## Gallus gallus CCDC58 (Protein MIX23)

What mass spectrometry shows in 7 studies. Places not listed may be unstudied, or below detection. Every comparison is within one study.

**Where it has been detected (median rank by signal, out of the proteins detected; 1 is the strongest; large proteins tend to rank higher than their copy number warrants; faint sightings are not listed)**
- liver [#690 of 5300 (1 study)]
- midbrain [#1100 of 5800 (1 study)]
- chondrogenic micromass culture [#1500 of 5900 (1 study)]
- DT40 cells [#1800 of 5100 (2 studies, 1600 to 2000)]
- brain [#4200 of 6300 (1 study)]

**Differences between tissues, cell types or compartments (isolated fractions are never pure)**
- Gallus gallus embryo cells | migrasomes (collagen) vs cell body | 1.8x lower (n=3)